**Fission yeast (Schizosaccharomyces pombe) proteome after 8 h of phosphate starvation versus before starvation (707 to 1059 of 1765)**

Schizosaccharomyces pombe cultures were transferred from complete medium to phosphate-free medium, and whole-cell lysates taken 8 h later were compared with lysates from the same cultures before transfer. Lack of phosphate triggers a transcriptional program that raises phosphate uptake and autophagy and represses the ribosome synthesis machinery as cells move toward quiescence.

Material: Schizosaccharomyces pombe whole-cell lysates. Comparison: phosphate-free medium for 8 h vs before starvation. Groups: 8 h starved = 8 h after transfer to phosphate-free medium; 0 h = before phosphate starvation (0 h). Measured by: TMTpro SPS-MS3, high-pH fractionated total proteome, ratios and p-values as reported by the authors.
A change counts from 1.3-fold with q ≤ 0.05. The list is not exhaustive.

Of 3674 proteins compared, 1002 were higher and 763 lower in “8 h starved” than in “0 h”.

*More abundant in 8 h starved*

| gene | protein name | factor |
| --- | --- | --- |
| sdh4 | Succinate dehydrogenase [ubiquinone] cytochrome b small subunit, mitochondrial | 2× |
| qcr10 | Cytochrome b-c1 complex subunit 10 | 1.9× |
| fsc1 | FAS1 domain-containing protein fsc1 | 1.9× |
| SPBC2F12.05c | Oxysterol-binding protein homolog C2F12.05c | 1.9× |
| SPAC14C4.07 | Uncharacterized membrane protein C14C4.07 | 1.9× |
| SPBC1346.03 | Hid-1 family protein P19A11.07c | 1.9× |
| SPAC15E1.04 | Probable thymidylate synthase | 1.9× |
| SPBC947.15c | Probable NADH-ubiquinone oxidoreductase C947.15c, mitochondrial | 1.9× |
| gcv2 | Putative glycine dehydrogenase (decarboxylating), mitochondrial | 1.9× |
| str3 | Cystathionine beta-lyase | 1.9× |
| bfr1 | Brefeldin A resistance protein | 1.9× |
| pi030 | Uncharacterized protein C691.05c | 1.9× |
| ste4 | Sexual differentiation protein ste4 | 1.9× |
| cut9 | Anaphase-promoting complex subunit cut9 | 1.9× |
| SPCC1020.07 | Putative uncharacterized hydrolase C1020.07 | 1.9× |
| SPCC965.09 | Probable nitrilase C965.09 | 1.9× |
| yip5 | Protein YIP5 | 1.9× |
| cnp3 | Inner kinetochore subunit cnp3 | 1.9× |
| SPBC32F12.10 | Phosphoglucomutase | 1.9× |
| SPAC16E8.17c | Succinate--CoA ligase [ADP-forming] subunit alpha, mitochondrial | 1.9× |
| SPBC1271.14 | Arginine biosynthesis bifunctional protein ArgJ, mitochondrial | 1.9× |
| car1 | Arginase | 1.9× |
| SPAPB24D3.08c | Zinc-type alcohol dehydrogenase-like protein PB24D3.08c | 1.9× |
| nhp6 | Non-histone chromosomal protein 6 | 1.9× |
| vac8 | Vacuolar protein 8 | 1.9× |
| tdh1 | Glyceraldehyde-3-phosphate dehydrogenase 1 | 1.9× |
| SPCC622.01c | Uncharacterized membrane protein C622.01c | 1.9× |
| fkh1 | Peptidyl-prolyl cis-trans isomerase | 1.9× |
| syj2 | Inositol-1,4,5-trisphosphate 5-phosphatase 2 | 1.9× |
| SPCC1450.12 | PX domain-containing protein C1450.12 | 1.9× |
| cox13 | Cytochrome c oxidase subunit 13, mitochondrial | 1.9× |
| cho1 | Phosphatidyl-N-methylethanolamine N-methyltransferase | 1.9× |
| SPCC162.06c | Uncharacterized protein C162.06c | 1.9× |
| SPBC21B10.08c | Uncharacterized protein C21B10.08c | 1.9× |
| SPCC338.06c | Heat shock protein homolog C338.06c | 1.9× |
| SPAC2E11.08 | Putative dipeptidyl aminopeptidase C2E11.08 | 1.9× |
| SPAC20G4.05c | Protein adenylyltransferase SelO, mitochondrial | 1.9× |
| SPBC25B2.10 | Universal stress protein A family protein C25B2.10 | 1.9× |
| ppn1 | Endopolyphosphatase | 1.9× |
| SPAC3A11.07 | Probable NADH-ubiquinone oxidoreductase C3A11.07, mitochondrial | 1.9× |
| SPAC17C9.11c | Uncharacterized protein C17C9.11c | 1.9× |
| hse1 | Class E vacuolar protein-sorting machinery protein hse1 | 1.9× |
| atp8 | ATP synthase protein 8 | 1.9× |
| SPBC36B7.05c | Putative E3 ubiquitin-protein ligase C36B7.05c | 1.9× |
| SPAC31A2.04c | Probable proteasome subunit beta type-4 | 1.9× |
| cox19 | Cytochrome c oxidase assembly protein cox19, mitochondrial | 1.9× |
| atp3 | ATP synthase subunit gamma, mitochondrial | 1.9× |
| pin1 | Peptidyl-prolyl cis-trans isomerase pin1 | 1.9× |
| SPBC23G7.14 | Uncharacterized protein C23G7.14 | 1.9× |
| gsk31 | Protein kinase gsk31 | 1.9× |
| SPCC1620.08 | Succinate--CoA ligase [ADP-forming] subunit beta, mitochondrial | 1.9× |
| pap1 | AP-1-like transcription factor | 1.9× |
| SPBC25H2.03 | Protein VAC14 homolog | 1.8× |
| ste11 | Transcription factor ste11 | 1.8× |
| pi027 | Uncharacterized membrane protein P22H7.04 | 1.8× |
| vps28 | Vacuolar protein sorting-associated protein 28 homolog | 1.8× |
| mog1 | Nuclear import protein mog1 | 1.8× |
| mkh1 | MAP kinase kinase kinase mkh1 | 1.8× |
| rga6 | Probable Rho-GTPase-activating protein 6 | 1.8× |
| hem15 | Ferrochelatase, mitochondrial | 1.8× |
| SPAC29B12.13 | Uncharacterized lyase C29B12.13 | 1.8× |
| SPCC70.05c | Probable serine/threonine-protein kinase C70.05c | 1.8× |
| atg15 | Putative lipase atg15 | 1.8× |
| rhp7 | DNA repair protein rhp7 | 1.8× |
| ubc1 | Ubiquitin-conjugating enzyme E2 1 | 1.8× |
| mmm1 | Maintenance of mitochondrial morphology protein 1 | 1.8× |
| SPAC2E11.16c | Putative alpha,alpha-trehalose-phosphate synthase [UDP-forming] 106 kDa subunit | 1.8× |
| SPAC29B12.11c | UPF0664 stress-induced protein C29B12.11c | 1.8× |
| ubp15 | Ubiquitin carboxyl-terminal hydrolase 15 | 1.8× |
| SPAC22H10.04 | Putative serine/threonine-protein phosphatase C22H10.04 | 1.8× |
| SPCC417.16 | NADH dehydrogenase [ubiquinone] 1 alpha subcomplex subunit 4 homolog | 1.8× |
| fnx1 | Multidrug resistance protein fnx1 | 1.8× |
| SPAC806.06c | Nicotinamide/nicotinic acid mononucleotide adenylyltransferase | 1.8× |
| apc10 | Anaphase-promoting complex subunit 10 | 1.8× |
| tpx1 | Peroxiredoxin tpx1 | 1.8× |
| SPBP4H10.12 | UPF0303 protein P4H10.12 | 1.8× |
| qcr2 | Cytochrome b-c1 complex subunit 2, mitochondrial | 1.8× |
| atp16 | ATP synthase subunit delta, mitochondrial | 1.8× |
| bun62 | UBP9-binding protein bun62 | 1.8× |
| SPAPB1A10.16 | Uncharacterized protein PB1A10.16, mitochondrial | 1.8× |
| SPAC644.13c | Protein YIP4 | 1.8× |
| pep12 | Syntaxin pep12 | 1.8× |
| SPBC20F10.07 | Uncharacterized membrane protein C20F10.07 | 1.8× |
| SPAC24C9.06c | Aconitate hydratase, mitochondrial | 1.8× |
| atp4 | ATP synthase subunit 4, mitochondrial | 1.8× |
| ned1 | Nuclear elongation and deformation protein 1 | 1.8× |
| mod5 | Cell polarity protein mod5 | 1.8× |
| mic60 | MICOS complex subunit mic60 | 1.8× |
| pca1 | Metacaspase-1 | 1.8× |
| SPBC18H10.05 | Uncharacterized WD repeat-containing protein C18H10.05 | 1.8× |
| atp15 | Putative ATP synthase subunit epsilon, mitochondrial | 1.8× |
| gal1 | Galactokinase | 1.8× |
| app1 | Protein app1 | 1.8× |
| ubc8 | Ubiquitin-conjugating enzyme E2 8 | 1.8× |
| SPBC31F10.02 | Putative esterase C31F10.02 | 1.8× |
| SPAC1B3.06c | Uncharacterized methyltransferase C1B3.06c | 1.8× |
| arc5 | Actin-related protein 2/3 complex subunit 5 | 1.8× |
| isn1 | IMP-specific 5'-nucleotidase 1 | 1.8× |
| sdh1 | Probable succinate dehydrogenase [ubiquinone] flavoprotein subunit, mitochondrial | 1.8× |
| nit2 | Probable hydrolase nit2 | 1.8× |
| kgd1 | 2-oxoglutarate dehydrogenase, mitochondrial | 1.8× |
| SPBC17D11.03c | Peroxisomal protein 2 | 1.8× |
| nem1 | Nuclear envelope morphology protein 1 | 1.8× |
| SPBC3H7.05c | Uncharacterized membrane protein C3H7.05c | 1.8× |
| obr1 | P25 protein | 1.8× |
| SPAC6G10.03c | Probable cardiolipin-specific deacylase 1, mitochondrial | 1.8× |
| SPAC18G6.12c | Uncharacterized protein C18G6.12c | 1.8× |
| gcv3 | Putative glycine cleavage system H protein, mitochondrial | 1.8× |
| hsv2 | SVP1-like protein 2 | 1.8× |
| las21 | GPI ethanolamine phosphate transferase 2 | 1.8× |
| gep4 | Probable phosphatidylglycerophosphatase, mitochondrial | 1.7× |
| sec18 | Vesicular-fusion protein sec18 | 1.7× |
| fab1 | 1-phosphatidylinositol 3-phosphate 5-kinase fab1 | 1.7× |
| mob1 | Maintenance of ploidy protein mob1 | 1.7× |
| SPBC2A9.02 | Uncharacterized protein C2A9.02 | 1.7× |
| atp1 | ATP synthase subunit alpha, mitochondrial | 1.7× |
| SPAC17G8.02 | Uncharacterized protein C17G8.02 | 1.7× |
| cyt1 | Cytochrome c1, heme protein, mitochondrial | 1.7× |
| icl2 | Mitochondrial 2-methylisocitrate lyase | 1.7× |
| mag1 | DNA-3-methyladenine glycosylase 1 | 1.7× |
| SPBC26H8.05c | Putative serine/threonine-protein phosphatase C26H8.05c | 1.7× |
| SPAC167.07c | Probable E3 ubiquitin protein ligase C167.07c | 1.7× |
| SPAC6B12.04c | Uncharacterized aminotransferase C6B12.04c | 1.7× |
| sip5 | Protein sip5 | 1.7× |
| tpp1 | Trehalose-phosphatase | 1.7× |
| SPBC216.04c | Uncharacterized protein C216.04c | 1.7× |
| SPBC16H5.12c | Uncharacterized protein C16H5.12c | 1.7× |
| SPCC285.14 | Uncharacterized protein CC285.14 | 1.7× |
| nas2 | Probable 26S proteasome regulatory subunit p27 | 1.7× |
| tip41 | Type 2A phosphatase activator tip41 | 1.7× |
| asp1 | Inositol hexakisphosphate and diphosphoinositol-pentakisphosphate kinase | 1.7× |
| pzh1 | Serine/threonine-protein phosphatase PP-Z | 1.7× |
| rad25 | Checkpoint signal transducer rad25 | 1.7× |
| SPAPYUK71.03c | Uncharacterized protein PYUK71.03c | 1.7× |
| SPBP8B7.26 | Uncharacterized protein P8B7.26 | 1.7× |
| mug61 | Meiotically up-regulated gene 61 protein | 1.7× |
| zta1 | Probable quinone oxidoreductase | 1.7× |
| SPAC12G12.11c | Uncharacterized protein C12G12.11c | 1.7× |
| ubc13 | Ubiquitin-conjugating enzyme E2 13 | 1.7× |
| atg7 | Ubiquitin-like modifier-activating enzyme atg7 | 1.7× |
| sst6 | ESCRT-I complex subunit vps23 | 1.7× |
| SPBC800.10c | Uncharacterized calcium-binding protein C800.10c | 1.7× |
| fis1 | Mitochondrial fission 1 protein | 1.7× |
| SPAC806.04c | Damage-control phosphatase SPAC806.04c | 1.7× |
| mvp1 | Sorting nexin mvp1 | 1.7× |
| whi5 | Cell cycle transcriptional repressor whi5 | 1.7× |
| twf1 | Twinfilin | 1.7× |
| spc7 | Outer kinetochore KNL1 complex subunit spc7 | 1.7× |
| slm1 | Cytoskeletal signaling protein slm1 | 1.7× |
| rtc5 | Restriction of telomere capping protein 5 | 1.7× |
| dsc4 | DSC E3 ubiquitin ligase complex subunit 4 | 1.7× |
| sec74 | Arf guanine nucleotide exchange factor sec74 | 1.7× |
| lub1 | Ubiquitin homeostasis protein lub1 | 1.7× |
| qcr9 | Cytochrome b-c1 complex subunit 9 | 1.7× |
| mug99 | Meiotically up-regulated gene 99 protein, mitochondrial | 1.7× |
| atp7 | ATP synthase subunit d, mitochondrial | 1.7× |
| cut15 | Importin subunit alpha-1 | 1.7× |
| sep1 | Forkhead protein sep1 | 1.7× |
| rho4 | GTP-binding protein rho4 | 1.7× |
| SPCC1442.05c | Uncharacterized protein C1442.05c | 1.7× |
| tmp1 | Thymidylate kinase | 1.7× |
| fum1 | Fumarate hydratase, mitochondrial | 1.7× |
| atp19 | ATP synthase subunit K, mitochondrial | 1.7× |
| SPBC3B8.08 | Uncharacterized protein C3B8.8 | 1.7× |
| ipk1 | Inositol-pentakisphosphate 2-kinase | 1.7× |
| psi1 | Protein psi1 | 1.7× |
| vps15 | Serine/threonine-protein kinase vps15 | 1.7× |
| SPBC21H7.06c | Protein OPI10 homolog | 1.7× |
| SPCC757.04 | Uncharacterized transcriptional regulatory protein C757.04 | 1.7× |
| SPBC15D4.11c | Uncharacterized protein C15D4.11c | 1.7× |
| SPCC1442.04c | Reduced meiotic recombination protein C1442.04c | 1.7× |
| gcv1 | Probable aminomethyltransferase, mitochondrial | 1.7× |
| SPCC663.06c | Uncharacterized oxidoreductase C663.06c | 1.7× |
| cob | Cytochrome b | 1.7× |
| SPCC569.05c | Uncharacterized transporter C569.05c | 1.7× |
| map1 | Pheromone receptor transcription activator | 1.7× |
| sid2 | Serine/threonine-protein kinase sid2 | 1.7× |

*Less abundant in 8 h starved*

| gene name | name | factor |
| --- | --- | --- |
| trm732 | tRNA (32-2'-O)-methyltransferase regulator trm732 | 1.7× |
| pac1 | Double-strand-specific pac1 ribonuclease | 1.7× |
| utp25 | U3 small nucleolar RNA-associated protein 25 | 1.7× |
| adh4 | Alcohol dehydrogenase 4 | 1.7× |
| rpl44 | Large ribosomal subunit protein eL28 | 1.7× |
| puf6 | Pumilio homology domain family member 6 | 1.7× |
| SPCC622.14 | Uncharacterized protein C622.14 | 1.7× |
| rif1 | Telomere length regulator protein rif1 | 1.7× |
| SPAC4A8.06c | AB hydrolase superfamily protein C4A8.06c | 1.7× |
| ade9 | C-1-tetrahydrofolate synthase, mitochondrial | 1.7× |
| fib1 | rRNA 2'-O-methyltransferase fibrillarin | 1.7× |
| SPBC365.11 | GRIP and coiled-coil domain-containing protein C365.11 | 1.7× |
| sup35 | Eukaryotic peptide chain release factor GTP-binding subunit | 1.7× |
| doa10 | ERAD-associated E3 ubiquitin-protein ligase doa10 | 1.7× |
| utp4 | U3 small nucleolar RNA-associated protein 4 | 1.7× |
| sgd1 | Suppressor of glycerol defect protein 1 | 1.7× |
| stm1 | Vacuolar arginine/histidine antiporter stm1 | 1.7× |
| tif211 | Eukaryotic translation initiation factor 2 subunit alpha | 1.7× |
| cdb4 | Curved DNA-binding protein | 1.7× |
| rpb5 | DNA-directed RNA polymerases I, II, and III subunit RPABC1 | 1.7× |
| eft201 | Elongation factor 2 | 1.7× |
| eca39 | Branched-chain-amino-acid aminotransferase, mitochondrial | 1.7× |
| rli1 | Translation initiation factor rli1 | 1.7× |
| SPBC18H10.16 | Uncharacterized transporter C18H10.16 | 1.7× |
| SPAC11H11.03c | Smr domain-containing protein C11H11.03c | 1.7× |
| SPAC1565.05 | Uncharacterized protein C1565.05 | 1.7× |
| SPAC1A6.02 | Uncharacterized WD repeat-containing protein C1A6.02 | 1.7× |
| SPBC9B6.07 | Ribosomal RNA-processing protein 1 homolog | 1.7× |
| SPAC16C9.02c | S-methyl-5'-thioadenosine phosphorylase | 1.7× |
| cwf25 | Pre-mRNA-splicing factor cwf25 | 1.7× |
| SPAP7G5.06 | Uncharacterized amino-acid permease P7G5.06 | 1.7× |
| cpd1 | tRNA (adenine(58)-N(1))-methyltransferase catalytic subunit trm61 | 1.7× |
| rpa34 | DNA-directed RNA polymerase I subunit rpa34 | 1.7× |
| tif451 | Eukaryotic translation initiation factor 4E-1 | 1.7× |
| sbp1 | Ran-specific GTPase-activating protein 1 | 1.7× |
| SPAC57A7.06 | Uncharacterized protein C57A7.06 | 1.7× |
| pam16 | Mitochondrial import inner membrane translocase subunit tim16 | 1.7× |
| dbp10 | ATP-dependent RNA helicase dbp10 | 1.7× |
| mpc2 | Probable mitochondrial pyruvate carrier 2 | 1.7× |
| tif471 | Eukaryotic translation initiation factor 4 gamma | 1.7× |
| p23fy | Translationally-controlled tumor protein homolog | 1.7× |
| tif6 | Eukaryotic translation initiation factor 6 | 1.7× |
| dus3 | tRNA-dihydrouridine(47) synthase [NAD(P)(+)] | 1.7× |
| uds1 | Up-regulated during septation protein 1 | 1.7× |
| rrp7 | Ribosomal RNA-processing protein 7 | 1.7× |
| utp11 | Probable U3 small nucleolar RNA-associated protein 11 | 1.7× |
| sir1 | Sulfite reductase [NADPH] subunit beta | 1.7× |
| sua7 | Transcription initiation factor IIB | 1.7× |
| cwf18 | Pre-mRNA-splicing factor cwf18 | 1.7× |
| ade1 | Bifunctional purine biosynthetic protein ADE1 | 1.7× |
| SPAC25G10.08 | Eukaryotic translation initiation factor 3 subunit B | 1.6× |
| sce3 | Probable RNA-binding protein sce3 | 1.6× |
| msy2 | Mechanosensitive ion channel protein Msy2 | 1.6× |
| SPAC144.01 | Uncharacterized protein C144.01 | 1.6× |
| SPBC1683.03c | Uncharacterized MFS-type transporter C1683.03c | 1.6× |
| nop58 | Nucleolar protein 58 | 1.6× |
| alr2 | Putative alanine racemase 2 | 1.6× |
| SPCC191.08 | LTO1 family protein C191.08 | 1.6× |
| sid4 | Septation initiation protein sid4 | 1.6× |
| fcf1 | rRNA-processing protein fcf1 | 1.6× |
| eif3f | Eukaryotic translation initiation factor 3 subunit F | 1.6× |
| SPAC607.02c | UPF0653 protein C607.02c | 1.6× |
| pus1 | tRNA pseudouridine synthase 1 | 1.6× |
| urb2 | Probable nucleolar pre-ribosomal-associated protein 2 | 1.6× |
| ski6 | Exosome complex component ski6 | 1.6× |
| rpc37 | DNA-directed RNA polymerase III subunit rpc5 | 1.6× |
| cca2 | tRNA nucleotidyltransferase cca2 | 1.6× |
| SPAC56F8.03 | Eukaryotic translation initiation factor 5B | 1.6× |
| tif1 | ATP-dependent RNA helicase eIF4A | 1.6× |
| ura7 | CTP synthase | 1.6× |
| dea2 | Adenine deaminase | 1.6× |
| SPBC2F12.03c | Uncharacterized serine-rich protein C2F12.03c | 1.6× |
| SPAPB2C8.01 | Putative cell agglutination protein SPAPB2C8.01 | 1.6× |
| SPAC57A7.12 | Heat shock protein 70 homolog C57A7.12 | 1.6× |
| gua2 | GMP synthase [glutamine-hydrolyzing] | 1.6× |
| nse1 | Non-structural maintenance of chromosomes element 1 | 1.6× |
| SPBC543.02c | DnaJ homolog subfamily C member 7 homolog | 1.6× |
| enp2 | Ribosome biogenesis protein enp2 homolog | 1.6× |
| utp22 | U3 small nucleolar RNA-associated protein 22 | 1.6× |
| SPBC12C2.07c | Spermidine synthase | 1.6× |
| grx4 | Monothiol glutaredoxin-4 | 1.6× |
| SPCC613.02 | Uncharacterized MFS-type transporter C613.02 | 1.6× |
| vas2 | Valine--tRNA ligase | 1.6× |
| eif3h | Eukaryotic translation initiation factor 3 subunit H | 1.6× |
| ptc2 | Protein phosphatase 2C homolog 2 | 1.6× |
| prp18 | Pre-mRNA-splicing factor 18 | 1.6× |
| leu2 | 3-isopropylmalate dehydratase | 1.6× |
| sum1 | Eukaryotic translation initiation factor 3 subunit I | 1.6× |
| SPBC1604.06c | Uncharacterized protein C1604.06c | 1.6× |
| tys1 | Tyrosine--tRNA ligase, cytoplasmic | 1.6× |
| zhf1 | Zinc homeostasis factor 1 | 1.6× |
| cbh2 | CENP-B homolog protein 2 | 1.6× |
| rpb8 | DNA-directed RNA polymerases I, II, and III subunit RPABC3 | 1.6× |
| cut1 | Separin | 1.6× |
| xap5 | FAM50 family protein C1020.12c | 1.6× |
| lrs1 | Putative leucine--tRNA ligase, cytoplasmic | 1.6× |
| mpc1 | Probable mitochondrial pyruvate carrier 1 | 1.6× |
| esf1 | Pre-rRNA-processing protein esf1 | 1.6× |
| kap123 | Probable importin subunit beta-4 | 1.6× |
| SPAC2E1P5.05 | Uncharacterized WD repeat-containing protein C2E1P5.05 | 1.6× |
| lys4 | Homocitrate synthase, mitochondrial | 1.6× |
| tyw1 | S-adenosyl-L-methionine-dependent tRNA 4-demethylwyosine synthase | 1.6× |
| nop14 | Probable nucleolar complex protein 14 | 1.6× |
| rpb6 | DNA-directed RNA polymerases I, II, and III subunit RPABC2 | 1.6× |
| tif35 | Eukaryotic translation initiation factor 3 subunit G | 1.6× |
| pab1 | Polyadenylate-binding protein, cytoplasmic and nuclear | 1.6× |
| moe1 | Eukaryotic translation initiation factor 3 subunit D | 1.6× |
| SPAP8A3.10 | Protein ups1 homolog | 1.6× |
| tea3 | Tip elongation aberrant protein 3 | 1.6× |
| zip1 | Transcription factor zip1 | 1.6× |
| grc3 | Polynucleotide 5'-hydroxyl-kinase grc3 | 1.6× |
| ubp16 | Probable ubiquitin carboxyl-terminal hydrolase 16 | 1.6× |
| spf31 | J domain-containing protein spf31 | 1.6× |
| nbp35 | Cytosolic Fe-S cluster assembly factor nbp35 | 1.6× |
| cms1 | Protein cms1 | 1.6× |
| tif32 | Eukaryotic translation initiation factor 3 subunit A | 1.6× |
| SPBC460.01c | Uncharacterized amino-acid permease C460.01c | 1.6× |
| tim23 | Mitochondrial import inner membrane translocase subunit tim23 | 1.6× |
| SPAC17G8.11c | Inositol phosphoceramide mannosyltransferase 3 | 1.6× |
| rmt1 | Protein arginine N-methyltransferase 1 | 1.6× |
| pac2 | cAMP-independent regulatory protein pac2 | 1.6× |
| sgf29 | SAGA complex subunit Sgf29 | 1.6× |
| pi038 | Deoxyribonuclease Tat-D | 1.6× |
| krs1 | Lysine--tRNA ligase, cytoplasmic | 1.6× |
| byr3 | Cellular nucleic acid-binding protein homolog | 1.6× |
| rsa4 | Ribosome assembly protein 4 | 1.6× |
| pss1 | Heat shock protein homolog pss1 | 1.6× |
| rar1 | Probable methionine--tRNA ligase, cytoplasmic | 1.6× |
| cns1 | Hsp70/Hsp90 co-chaperone cns1 | 1.6× |
| erg12 | Mevalonate kinase | 1.6× |
| ort1 | Mitochondrial ornithine transporter 1 | 1.6× |
| utp16 | U3 small nucleolar RNA-associated protein 16 | 1.6× |
| mdn1 | Midasin | 1.6× |
| int6 | Eukaryotic translation initiation factor 3 subunit E | 1.6× |
| aca1 | N-acetyltransferase aca1 | 1.6× |
| ura5 | Orotate phosphoribosyltransferase | 1.6× |
| mss116 | ATP-dependent RNA helicase mss116, mitochondrial | 1.6× |
| set2 | Histone-lysine N-methyltransferase, H3 lysine-36 specific | 1.6× |
| SPAC17G6.11c | Uncharacterized beta-glucan synthesis-associated protein C17G6.11c | 1.6× |
| SPBC29A3.06 | Probable U3 small nucleolar RNA-associated protein 18 | 1.6× |
| hom3 | Aspartokinase | 1.6× |
| SPBC16H5.08c | Uncharacterized ABC transporter ATP-binding protein C16H5.08c | 1.6× |
| SPAC23G3.12c | PDZ domain-containing protein C23G3.12c | 1.5× |
| pth1 | Probable peptidyl-tRNA hydrolase | 1.5× |
| SPBC25H2.10c | Uncharacterized protein C25H2.10c | 1.5× |
| snz1 | Probable pyridoxal 5'-phosphate synthase subunit PDX1 | 1.5× |
| SPAC1B3.09c | Uncharacterized NOC2 family protein C1B3.09c | 1.5× |
| SPAC19G12.05 | Uncharacterized mitochondrial carrier C19G12.05 | 1.5× |
| rpc19 | DNA-directed RNA polymerases I and III subunit RPAC2 | 1.5× |
| arx1 | Probable metalloprotease arx1 | 1.5× |
| SPBC1778.07 | Carnosine N-methyltransferase | 1.5× |
| SPAC22A12.16 | Probable ATP-citrate synthase subunit 2 | 1.5× |
| dus1 | tRNA-dihydrouridine(16/17) synthase [NAD(P)(+)] | 1.5× |
| SPBC713.04c | Periodic tryptophan protein 2 homolog | 1.5× |
| cwf21 | Pre-mRNA-splicing factor cwf21 | 1.5× |
| sol1 | SWI/SNF chromatin-remodeling complex subunit sol1 | 1.5× |
| nop56 | Nucleolar protein 56 | 1.5× |
| SPBC557.02c | Uncharacterized protein C557.02c | 1.5× |
| kap95 | Importin subunit beta-1 | 1.5× |
| hdd1 | 5'-deoxynucleotidase hdd1 | 1.5× |
| tif224 | Translation initiation factor eIF2B subunit delta | 1.5× |
| trm1 | tRNA (guanine(26)-N(2))-dimethyltransferase | 1.5× |
| gtp1 | GTP-binding protein 1 | 1.5× |
| trm734 | tRNA (34-2'-O)-methyltransferase regulator trm734 | 1.5× |
| tif51a | Eukaryotic translation initiation factor 5A-1 | 1.5× |
| SPBC18H10.20c | Uncharacterized protein C18H10.20c | 1.5× |
| dfr1 | Dihydrofolate reductase | 1.5× |
| ilv5 | Probable ketol-acid reductoisomerase, mitochondrial | 1.5× |
| hsk1 | Cell cycle serine/threonine-protein kinase hsk1 | 1.5× |
| mtr4 | ATP-dependent RNA helicase mtr4 | 1.5× |
| SPBC3D6.12 | Uncharacterized WD repeat-containing protein C3D6.12 | 1.5× |
| trm4b | Multisite-specific tRNA:(cytosine-C(5))-methyltransferase trm4b | 1.5× |
| rhp23 | UV excision repair protein rhp23 | 1.5× |
| dph2 | 2-(3-amino-3-carboxypropyl)histidine synthase subunit 2 | 1.5× |
| SPAP32A8.03c | Uncharacterized RING finger protein P32A8.03c | 1.5× |
| SPAC1071.03c | Uncharacterized protein C1071.03c | 1.5× |